**PE 46:6**

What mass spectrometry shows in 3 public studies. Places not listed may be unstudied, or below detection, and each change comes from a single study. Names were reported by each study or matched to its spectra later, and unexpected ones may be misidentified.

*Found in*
- HEK293T cells (Homo sapiens) | 1 study
- kidney (Mus musculus) | 1 study
- cultured cells (Trypanosoma brucei brucei) | 1 study